# Proteins in a membrane-derived extract of adult male mouse brain, pooled across ion-exchange fractions (1 to 276 of 1106)

Brains from adult male CD1 mice were washed in cold saline, and a gently prepared extract from the membrane-containing material was separated by ion-exchange chromatography under non-denaturing conditions. Each fraction was measured by label-free mass spectrometry. Summing the fractions gives an overall view of which proteins this extract contains. The fractionation was designed to map proteins that travel together in stable complexes.

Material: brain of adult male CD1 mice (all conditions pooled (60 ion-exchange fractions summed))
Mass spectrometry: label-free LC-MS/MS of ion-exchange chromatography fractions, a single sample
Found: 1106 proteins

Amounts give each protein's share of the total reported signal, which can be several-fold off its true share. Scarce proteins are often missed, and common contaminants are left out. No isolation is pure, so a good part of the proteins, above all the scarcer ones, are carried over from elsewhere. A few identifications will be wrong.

| Rank | Gene | Share (%) | Usual location |
| --- | --- | --- | --- |
| 1 | Atp5f1b | 4.1 | mitochondrion |
| 2 | Mdh2 | 3.1 | mitochondrion |
| 3 | Aco2 | 2.8 | mitochondrion |
| 4 | Dpysl2 | 2.2 | cytoplasm and cytosol |
| 5 | Stxbp1 | 2.2 | cytoplasm and cytosol |
| 6 | Ckb | 1.8 | cytoplasm and cytosol |
| 7 | Eno1 | 1.7 | cytoplasm and cell membrane |
| 8 | Hspa8 | 1.7 | cytoplasm and melanosome |
| 9 | Aldoa | 1.7 | cytoplasm and myofibril |
| 10 | Calm1 | 1.6 |  |
| 11 | Syn1 | 1.4 | synapse and Golgi |
| 12 | Pkm | 1.3 | cytoplasm and nucleus |
| 13 | Actg1 | 1.3 | cytoplasm and cytoskeleton |
| 14 | Gapdh | 1.2 | cytoplasm and cytosol |
| 15 | Got2 | 1.2 | mitochondrion and cell membrane |
| 16 | Glud1 | 1.2 | mitochondrion and endoplasmic reticulum |
| 17 | Abat | 1 | mitochondrion |
| 18 | Cltc | 1 | cytoplasmic vesicle membrane and membrane |
| 19 | Glul | 1 | cytoplasm and cytosol |
| 20 | Mdh1 | 0.98 | cytoplasm and cytosol |
| 21 | Sdha | 0.97 | mitochondrion |
| 22 | Pgk1 | 0.94 | cytoplasm and cytosol |
| 23 | Got1 | 0.91 | cytoplasm |
| 24 | Ywhaz | 0.87 | cytoplasm and melanosome |
| 25 | Atp5f1a | 0.87 | mitochondrion and cell membrane |
| 26 | Ldhb | 0.84 | cytoplasm and mitochondrion |
| 27 | Ywhae | 0.8 | nucleus and cytoplasm |
| 28 | Pdha1 | 0.8 | mitochondrion |
| 29 | Ppia | 0.78 | cytoplasm and secreted |
| 30 | Ca2 | 0.75 | cytoplasm and cell membrane |
| 31 | Tpi1 | 0.73 | cytoplasm |
| 32 | Eno2 | 0.71 | cytoplasm and cell membrane |
| 33 | Prdx5 | 0.71 | mitochondrion and cytoplasm |
| 34 | Cs | 0.6 | mitochondrion |
| 35 | Uqcrc1 | 0.6 | mitochondrion |
| 36 | Idh3a | 0.6 | mitochondrion |
| 37 | Cfl1 | 0.59 | nucleus and cytoplasm |
| 38 | Hspe1 | 0.58 | mitochondrion |
| 39 | Hk1 | 0.55 | mitochondrion and cytoplasm |
| 40 | Basp1 | 0.52 | cell membrane and cell projection |
| 41 | Fh | 0.51 | mitochondrion and cytoplasm |
| 42 | Pebp1 | 0.49 | cytoplasm |
| 43 | Gstm1 | 0.49 | cytoplasm |
| 44 | Dld | 0.47 | mitochondrion and nucleus |
| 45 | Vcp | 0.47 | cytoplasm and cytosol |
| 46 | Gdi1 | 0.47 | cytoplasm and Golgi |
| 47 | Pdhb | 0.43 | mitochondrion |
| 48 | Gpi | 0.42 | cytoplasm and secreted |
| 49 | Uba52/Rps27a/Ubb/… | 0.41 | cytoplasm and nucleus |
| 50 | Aldoc | 0.4 |  |
| 51 | Mif | 0.4 | secreted and cytoplasm |
| 52 | Pacsin1 | 0.39 | cytoplasm and cell projection |
| 53 | Ap2b1 | 0.39 | cell membrane and membrane |
| 54 | Ywhag | 0.39 | cytoplasm and cytosol |
| 55 | Ckmt1 | 0.38 | mitochondrion |
| 56 | Pdia3 | 0.38 | endoplasmic reticulum and melanosome |
| 57 | Mbp | 0.37 | myelin membrane and cytoplasm |
| 58 | Prdx2 | 0.37 | cytoplasm |
| 59 | Hbb-b2 | 0.36 |  |
| 60 | Sod2 | 0.36 | mitochondrion |
| 61 | Pgam1 | 0.36 |  |
| 62 | Prdx6 | 0.36 | cytoplasm and lysosome |
| 63 | Oxct1 | 0.35 | mitochondrion |
| 64 | Cycs | 0.34 | mitochondrion |
| 65 | Sptan1 | 0.34 | cytoplasm and cytoskeleton |
| 66 | Eef1a1 | 0.34 | cytoplasm and nucleus |
| 67 | Snca | 0.32 | cytoplasm and membrane |
| 68 | Ap2a1 | 0.31 | cell membrane and membrane |
| 69 | Gap43 | 0.31 | cell membrane and cell projection |
| 70 | Syn2 | 0.31 | synapse |
| 71 | Nme2 | 0.3 | cytoplasm and cell projection |
| 72 | Aldh5a1 | 0.3 | mitochondrion |
| 73 | Atp5me | 0.29 | mitochondrion |
| 74 | Hsp90aa1 | 0.29 | nucleus and cytoplasm |
| 75 | Sdhb | 0.29 | mitochondrion |
| 76 | Prdx1 | 0.29 | cytoplasm |
| 77 | Atp6v1b2 | 0.29 | apical cell membrane and melanosome |
| 78 | Ndufs1 | 0.28 | mitochondrion |
| 79 | Uqcrfs1 | 0.28 | mitochondrion |
| 80 | Atp6v1a | 0.27 | cytoplasm and cytosol |
| 81 | Gstp1/Gstp2 | 0.27 | cytoplasm and mitochondrion |
| 82 | Cnp | 0.27 | membrane and melanosome |
| 83 | Mapt | 0.27 | cytoplasm and cytosol |
| 84 | Sh3gl2 | 0.26 | cytoplasm and membrane |
| 85 | Ndrg2 | 0.25 | cytoplasm and perinuclear region |
| 86 | Fscn1 | 0.24 | cytoplasm and cytosol |
| 87 | Hspa5 | 0.24 | endoplasmic reticulum and melanosome |
| 88 | Pvalb | 0.24 |  |
| 89 | Arhgdia | 0.23 | cytoplasm |
| 90 | Synj1 | 0.23 | cytoplasm and perinuclear region |
| 91 | Ywhab | 0.22 | cytoplasm and melanosome |
| 92 | Me3 | 0.21 | mitochondrion |
| 93 | Ywhah | 0.21 | cytoplasm |
| 94 | Etfa | 0.21 | mitochondrion |
| 95 | Cox6b1 | 0.21 | mitochondrion |
| 96 | Ldha | 0.19 | cytoplasm |
| 97 | Amph | 0.19 | cytoplasmic vesicle and secretory vesicle |
| 98 | Tf | 0.19 | secreted |
| 99 | Ap2a2 | 0.19 | cell membrane and membrane |
| 100 | Tppp | 0.19 | Golgi and cytoplasm |
| 101 | Atp1b1 | 0.19 | cell membrane and apical cell membrane |
| 102 | Hspa9 | 0.19 | mitochondrion and nucleus |
| 103 | Hspa4 | 0.19 | cytoplasm |
| 104 | Atp5pf | 0.18 | mitochondrion |
| 105 | Uchl1 | 0.18 | cytoplasm and endoplasmic reticulum |
| 106 | Ube2n | 0.18 | nucleus and cytoplasm |
| 107 | Sptbn1 | 0.18 | cytoplasm and cytoskeleton |
| 108 | Uba1 | 0.18 | cytoplasm and mitochondrion |
| 109 | Pfn1 | 0.18 | cytoplasm and cytoskeleton |
| 110 | Pfkm | 0.18 | cytoplasm and cell projection |
| 111 | Snap91 | 0.17 | cell membrane and membrane |
| 112 | Acat1 | 0.17 | mitochondrion |
| 113 | Tkt | 0.17 |  |
| 114 | Hspd1 | 0.17 | mitochondrion |
| 115 | Prdx3 | 0.16 | mitochondrion and cytoplasm |
| 116 | Sncb | 0.16 | cytoplasm |
| 117 | Cox5b | 0.16 | mitochondrion |
| 118 | Ap2m1 | 0.16 | cell membrane and membrane |
| 119 | Ndufv1 | 0.16 | mitochondrion |
| 120 | Crmp1 | 0.14 |  |
| 121 | Nme1 | 0.14 | cytoplasm and nucleus |
| 122 | Ddah1 | 0.14 |  |
| 123 | Aldh2 | 0.14 | mitochondrion |
| 124 | Hibadh | 0.14 | mitochondrion |
| 125 | Eef2 | 0.14 | cytoplasm and nucleus |
| 126 | Glod4 | 0.14 | mitochondrion |
| 127 | Tagln3 | 0.14 |  |
| 128 | Wdr1 | 0.14 | cytoplasm and cytoskeleton |
| 129 | Mapk1 | 0.13 | cytoplasm and cytoskeleton |
| 130 | Anxa6 | 0.13 | cytoplasm and melanosome |
| 131 | Ak1 | 0.13 | cytoplasm |
| 132 | Sod1 | 0.13 | cytoplasm and nucleus |
| 133 | Ndufv2 | 0.13 | mitochondrion |
| 134 | Stip1 | 0.13 | cytoplasm and nucleus |
| 135 | Coro1a | 0.12 | cytoplasm and cytoskeleton |
| 136 | Calr | 0.12 | endoplasmic reticulum and cytoplasm |
| 137 | Anxa5 | 0.12 |  |
| 138 | Mpst | 0.12 | cytoplasm and mitochondrion |
| 139 | Qdpr | 0.12 |  |
| 140 | Ddt | 0.12 | cytoplasm |
| 141 | Gdi2 | 0.12 | cytoplasm and membrane |
| 142 | Arf1/Arf3/Arf2/… | 0.12 | Golgi and synapse |
| 143 | Pgm1 | 0.12 | cytoplasm |
| 144 | Aldh6a1 | 0.11 | mitochondrion |
| 145 | Ganab | 0.11 | endoplasmic reticulum and Golgi |
| 146 | Uqcrb | 0.11 | mitochondrion |
| 147 | Etfb | 0.11 | mitochondrion |
| 148 | Dpysl5 | 0.11 | cytoplasm |
| 149 | Taldo1 | 0.11 | nucleus and cytoplasm |
| 150 | Serpina3k | 0.11 | secreted |
| 151 | Ube2v2 | 0.1 |  |
| 152 | Park7 | 0.1 | cell membrane and cytoplasm |
| 153 | Bin1 | 0.1 | nucleus and cytoplasm |
| 154 | Atp5f1d | 0.1 | mitochondrion |
| 155 | Asrgl1 | 0.097 | cytoplasm |
| 156 | Echs1 | 0.097 | mitochondrion |
| 157 | Fkbp1a | 0.097 | cytoplasm and cytosol |
| 158 | Hsp90ab1 | 0.097 | cytoplasm and melanosome |
| 159 | Ctsd | 0.096 | lysosome and melanosome |
| 160 | Pcp4 | 0.095 |  |
| 161 | Pdcd6ip | 0.094 | cytoplasm and cytosol |
| 162 | Dbi | 0.094 | endoplasmic reticulum and Golgi |
| 163 | Lxn | 0.092 | cytoplasm |
| 164 | Ndufs5 | 0.088 | mitochondrion |
| 165 | Hprt1 | 0.087 | cytoplasm |
| 166 | Pfn2 | 0.087 | cytoplasm and cytoskeleton |
| 167 | Pdia6 | 0.087 | endoplasmic reticulum and cell membrane |
| 168 | Fkbp2 | 0.085 | endoplasmic reticulum |
| 169 | Atp6v1e1 | 0.084 | apical cell membrane and cytoplasmic vesicle |
| 170 | Dnm1l | 0.083 | cytoplasm and cytosol |
| 171 | Idh1 | 0.083 | cytoplasm and cytosol |
| 172 | Gpd1 | 0.082 | cytoplasm |
| 173 | P4hb | 0.081 | endoplasmic reticulum and melanosome |
| 174 | Ndufs6 | 0.081 | mitochondrion |
| 175 | Aldh7a1 | 0.08 | cytoplasm and cytosol |
| 176 | Ywhaq | 0.079 | cytoplasm |
| 177 | Atp5if1 | 0.078 | mitochondrion |
| 178 | Dlat | 0.078 | mitochondrion |
| 179 | Fabp5 | 0.077 | cytoplasm and nucleus |
| 180 | Ogdh | 0.076 | mitochondrion and nucleus |
| 181 | Acot7 | 0.075 | cytoplasm and cytosol |
| 182 | Idh3g | 0.074 | mitochondrion |
| 183 | Fabp3 | 0.074 | cytoplasm |
| 184 | Eef1a2 | 0.074 | endoplasmic reticulum |
| 185 | Calb2 | 0.073 | synapse and cell projection |
| 186 | Nrgn | 0.072 | cytoplasm and synapse |
| 187 | Msn | 0.072 | cell membrane and cytoplasm |
| 188 | Map6 | 0.071 | cytoplasm and cytoskeleton |
| 189 | Cltb | 0.07 | cytoplasmic vesicle membrane and membrane |
| 190 | Pdxk | 0.07 | cytoplasm and cytosol |
| 191 | Clta | 0.07 | cytoplasmic vesicle membrane and membrane |
| 192 | Idh3b | 0.07 |  |
| 193 | Hint1 | 0.069 | cytoplasm and nucleus |
| 194 | Hibch | 0.068 | mitochondrion |
| 195 | Fth1 | 0.068 | cytoplasm and cytoplasmic vesicle |
| 196 | Ak3 | 0.066 | mitochondrion |
| 197 | Cbr1 | 0.066 | cytoplasm |
| 198 | Nherf1 | 0.066 | cytoplasm and apical cell membrane |
| 199 | Atp1a3 | 0.066 | cell membrane |
| 200 | Pcca | 0.065 | mitochondrion |
| 201 | Actr3 | 0.065 | cytoplasm and cytoskeleton |
| 202 | Dpysl3 | 0.065 | cytoplasm and cell projection |
| 203 | Agl | 0.064 |  |
| 204 | Cox6c | 0.063 | mitochondrion |
| 205 | Npepps | 0.062 | cytoplasm and cytosol |
| 206 | Psma1 | 0.062 | cytoplasm and nucleus |
| 207 | Ctsb | 0.062 | lysosome and melanosome |
| 208 | Pcsk1n | 0.061 | secreted and Golgi |
| 209 | Ppp2r1a | 0.061 | cytoplasm and nucleus |
| 210 | Dstn | 0.06 |  |
| 211 | Timm9 | 0.06 | mitochondrion |
| 212 | Pcbp1 | 0.06 | nucleus and cytoplasm |
| 213 | Cnrip1 | 0.059 |  |
| 214 | Mapre3 | 0.059 | cytoplasm and cytoskeleton |
| 215 | Vat1l | 0.059 |  |
| 216 | Tst | 0.059 | mitochondrion |
| 217 | Cct8 | 0.059 | cytoplasm and cytoskeleton |
| 218 | Cpe | 0.058 | cytoplasmic vesicle and secretory vesicle |
| 219 | Dpysl4 | 0.058 | cytoplasm |
| 220 | Dnm1 | 0.057 | cell membrane and membrane |
| 221 | Gltp | 0.056 | cytoplasm |
| 222 | Spr | 0.056 | cytoplasm |
| 223 | Ndufa8 | 0.055 | mitochondrion |
| 224 | Anxa7 | 0.055 |  |
| 225 | Stmn1 | 0.053 | cytoplasm and cytoskeleton |
| 226 | Akr1a1 | 0.053 | cytoplasm and cytosol |
| 227 | Arpc1a | 0.052 | cytoplasm and cytoskeleton |
| 228 | Arpc2 | 0.052 | cytoplasm and cytoskeleton |
| 229 | Atp6v1c1 | 0.052 | cytoplasmic vesicle and secretory vesicle |
| 230 | Serpina1c/Serpina1a | 0.052 | secreted |
| 231 | C1qbp | 0.051 | mitochondrion and nucleus |
| 232 | Cox5a | 0.051 | mitochondrion |
| 233 | Epn1 | 0.051 | cytoplasm and cell membrane |
| 234 | Atp5f1c | 0.05 | mitochondrion |
| 235 | Crym | 0.05 | cytoplasm |
| 236 | Gsta4 | 0.05 | cytoplasm |
| 237 | Dynll2 | 0.05 | cytoplasm and cytoskeleton |
| 238 | Plcb1 | 0.05 | nucleus and cytoplasm |
| 239 | Ak4 | 0.049 | mitochondrion |
| 240 | Actr2 | 0.049 | cytoplasm and cytoskeleton |
| 241 | Hagh | 0.048 | mitochondrion and cytoplasm |
| 242 | Pak1 | 0.048 | cytoplasm and cell junction |
| 243 | Ndufs4 | 0.048 | mitochondrion |
| 244 | Bcan | 0.048 | secreted and extracellular space |
| 245 | Txn | 0.048 | nucleus and cytoplasm |
| 246 | Sec14l2 | 0.048 | cytoplasm and nucleus |
| 247 | Sirt2 | 0.047 | nucleus and cytoplasm |
| 248 | Ppib | 0.047 | endoplasmic reticulum and melanosome |
| 249 | Rph3a | 0.047 | cytoplasmic vesicle and secretory vesicle |
| 250 | Hspa4l | 0.047 | cytoplasm and nucleus |
| 251 | Map2 | 0.047 | cytoplasm and cytoskeleton |
| 252 | Pdia4 | 0.046 | endoplasmic reticulum and melanosome |
| 253 | Ahcy | 0.046 | cytoplasm and melanosome |
| 254 | Psat1 | 0.046 |  |
| 255 | Prrt2 | 0.046 | cell membrane and presynaptic cell membrane |
| 256 | Esd | 0.045 | cytoplasm and cytoplasmic vesicle |
| 257 | Ube2m | 0.045 |  |
| 258 | Rida | 0.045 | cytoplasm and nucleus |
| 259 | Napg | 0.045 | membrane and Golgi |
| 260 | Ptprz1 | 0.045 | cell membrane and secreted |
| 261 | Prkcsh | 0.045 | endoplasmic reticulum |
| 262 | Ube2l3 | 0.044 | nucleus and cytoplasm |
| 263 | Necap1 | 0.043 | cytoplasmic vesicle and clathrin-coated vesicle membrane |
| 264 | Cct3 | 0.043 | cytoplasm |
| 265 | Eif5a/Eif5a2 | 0.043 | cytoplasm and nucleus |
| 266 | Fah | 0.043 |  |
| 267 | Eif4a2 | 0.043 |  |
| 268 | Acaa2 | 0.042 | mitochondrion |
| 269 | Oat | 0.042 | mitochondrion |
| 270 | Yars1 | 0.042 | cytoplasm and nucleus |
| 271 | Map1a | 0.042 | cytoplasm and cytoskeleton |
| 272 | Ppid | 0.042 | cytoplasm and nucleus |
| 273 | Pccb | 0.041 | mitochondrion |
| 274 | Cotl1 | 0.041 | cytoplasm and cytoskeleton |
| 275 | Aldh9a1 | 0.041 | cytoplasm and cytosol |
| 276 | Ppp2ca/Ppp2cb | 0.04 | cytoplasm and nucleus |

The most intense proteins are dominated by mitochondrial energy metabolism, including ATP synthase subunits and citric acid cycle enzymes such as Mdh2, Aco2, Sdha, Cs and Fh, alongside glycolytic enzymes. Neuron-specific proteins such as Stxbp1, Synapsin-1, Dpysl2 and Eno2 and the astrocytic Glul are also prominent.